MYO16 – Unconventional myosin-XVI, Homo sapiens [Q9Y6X6]

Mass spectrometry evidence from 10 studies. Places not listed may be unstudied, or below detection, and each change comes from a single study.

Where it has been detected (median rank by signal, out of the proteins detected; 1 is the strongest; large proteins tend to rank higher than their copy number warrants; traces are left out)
MD55A3 cells; rank 780 of 7700 (1 study)
skeletal muscle; rank 2200 of 5100 (1 study)
cholangiocytes; rank 4200 of 7500 (1 study)
iPSC-derived dopaminergic neurons; rank 6000 of 8800 (1 study)

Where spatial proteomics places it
nucleus (UniProt gives cytoplasm); NCI-H727 cells

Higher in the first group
day 7 of neuronal differentiation vs undifferentiated iPSCs — human KOLF2.1J iPSCs differentiated into neurons in culture — quantified only in day 7 (n=5)
day 10 of neuronal differentiation vs undifferentiated iPSCs — human KOLF2.1J iPSCs differentiated into neurons in culture — quantified only in day 10 (n=5)
day 14 of neuronal differentiation vs undifferentiated iPSCs — human KOLF2.1J iPSCs differentiated into neurons in culture — quantified only in day 14 (n=5)
day 21 of neuronal differentiation vs undifferentiated iPSCs — human KOLF2.1J iPSCs differentiated into neurons in culture — quantified only in day 21 (n=5)
day 28 of neuronal differentiation vs undifferentiated iPSCs — human KOLF2.1J iPSCs differentiated into neurons in culture — quantified only in day 28 (n=5)

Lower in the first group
20 µM E2 vs untreated — human BT474 breast cancer cells — 1.7-fold (n=4)
development group (neonates and infants) vs children and adults — brain microvessels isolated from post-mortem human cortex — 21-fold (n=10)
H1N1 (MOI 5, 48 h) vs mock infection — human iPSC-derived (KOLF2.1J) neurons differentiated for 21 days — 1.7-fold (n=3)

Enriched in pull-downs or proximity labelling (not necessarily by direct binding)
HSP27 immunoprecipitation vs beads-only control — anti-HSP27 immunoprecipitations from human PNT1A non-malignant prostate epithelial cells — quantified only in HSP27 IP (n=3)